**XDJ1 – DnaJ protein homolog XDJ1, Saccharomyces cerevisiae [P39102]**

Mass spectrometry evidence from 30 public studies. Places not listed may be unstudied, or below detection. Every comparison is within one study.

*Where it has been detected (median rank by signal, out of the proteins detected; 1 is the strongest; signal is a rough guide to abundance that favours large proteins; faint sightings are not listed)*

- cultured cells  rank 2300 of 4000 (15 studies, middle half 1900 to 2700)

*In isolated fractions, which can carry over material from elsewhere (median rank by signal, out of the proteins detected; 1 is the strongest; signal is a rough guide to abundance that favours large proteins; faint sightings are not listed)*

- cultured cells, chromatin  rank 710 of 4000 (1 study)
- cultured cells, mitochondria  rank 780 of 3500 (2 studies, 740 to 810)
- cultured cells, nucleus  rank 1000 of 3400 (1 study)

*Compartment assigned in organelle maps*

- mitochondrion  yeast cells

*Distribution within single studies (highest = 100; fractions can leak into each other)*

- fractions of cultured cells: 3,000 g pellet 100, 1,000 g pellet 86, 6,000 g pellet 29, 12,000 g pellet 4

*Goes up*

- glucose-limited chemostat cultures of Saccharomyces cerevisiae CEN.PK113-7D | two-compartment scale-down system with glucose gradients vs single well-mixed chemostat | 1.6x (n=18)
- Saccharomyces cerevisiae cells grown in synthetic complete glucose medium | ups1Δ vs wild type | 1.6x (n=4)
- Saccharomyces cerevisiae W303-derived yeast cells | pho81 deletion vs wild type, both under phosphate starvation | 1.6x (n=3)

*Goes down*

- mitochondria isolated from Saccharomyces cerevisiae YPH499 cells | 37 °C vs 23 °C in wild type | 1.6x (n=4)
- Saccharomyces cerevisiae cells | strain YSy764 vs wild-type BY4741, both in SCG medium | 1.5x (n=3)

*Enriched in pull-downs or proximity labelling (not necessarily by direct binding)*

- anti-GFP pull-downs from Saccharomyces cerevisiae cells grown in galactose medium | Hsp78-GFP pull-down vs control pull-down | 3.7x (n=4)
- anti-GFP pull-downs from Saccharomyces cerevisiae rho0 cells lacking mitochondrial DNA grown in galactose medium | Hsp78-GFP pull-down vs control pull-down, both in rho0 cells | quantified only in rho0 Hsp78-GFP (n=4)
- GFP-Trap pull-downs from baker's yeast cells | Pwp2-GFP pull-down vs GFP alone, both with empty vector | quantified only in Pwp2 ev (n=4)
- GFP-Trap pull-downs from baker's yeast cells | Pwp2-GFP pull-down vs GFP alone, both with b2-DHFR clogger induced | 3.4x (n=4)
- streptavidin pull-downs of desthiobiotin-labeled proteins from Saccharomyces cerevisiae cells | DestniID-Odc1 proximity labeling vs empty-vector control | 4x (n=3)
- Protein A affinity purifications from Saccharomyces cerevisiae mitochondria | Mic60-PA pull-down vs untagged wild-type control | 11x (n=4)
- anti-HA immunoprecipitates from isolated mitochondria of Saccharomyces cerevisiae | Aim11-HA pull-down vs empty vector | quantified only in Aim11-HA (n=2)

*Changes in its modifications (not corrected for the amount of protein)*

- S183 phosphorylation (P39102): Saccharomyces cerevisiae cells grown in SD medium | 8 days of starvation vs exponential growth, both untreated | quantified only in day 8 untreated (n=3)